**Glycine betaine transport system permease protein OpuAB (opuAB), Bacillus subtilis**

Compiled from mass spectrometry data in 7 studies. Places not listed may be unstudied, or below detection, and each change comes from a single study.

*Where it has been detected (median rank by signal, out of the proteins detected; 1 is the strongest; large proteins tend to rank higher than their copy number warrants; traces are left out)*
* cultured cells; rank 890 of 1700 (4 studies, 790 to 1300)
* spores; rank 1000 of 1500 (2 studies, 890 to 1100)
* pellicle biofilm; rank 1700 of 2500 (1 study)

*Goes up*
* ymcA deletion vs wild type, before heat shock, in Bacillus subtilis cultures grown in LB medium at 37 °C: 4.4-fold (n=3)

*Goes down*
* 3% ethanol (60 min) vs untreated, in stressosome deletion strain, in Bacillus subtilis PY79 cells with clean deletion of rsbRA-rsbS and all other stressosome components: 1.5-fold (n=3)
* 3% ethanol (60 min) vs untreated, in rsbRA/rsbS stop-codon strain, in Bacillus subtilis PY79 cells with stop codons in rsbRA and rsbS and deletion of other stressosome components: 1.9-fold (n=3)
* transition phase vs late exponential phase, wild type, in Bacillus subtilis 168 cells grown in LB: quantified only in WT late exp. (n=4)